**Putative uncharacterized protein YBR285W (YBR285W) in Saccharomyces cerevisiae**

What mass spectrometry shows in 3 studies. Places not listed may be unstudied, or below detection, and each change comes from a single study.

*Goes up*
* diploid SK1 budding yeast cells | 10 h vs 0 h in sporulation medium | 5.6-fold (n=3)

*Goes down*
* Saccharomyces cerevisiae BY4741 cells | 2 h glycerol at 37°C vs glucose, wild type | 2.5-fold (n=4)

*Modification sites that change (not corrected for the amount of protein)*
* S43 phosphorylation (P38354): Saccharomyces cerevisiae cells grown in synthetic dextrose complete medium | rapamycin for 1 h vs untreated, in npr1 deletion cells | 7.5-fold higher (n=3)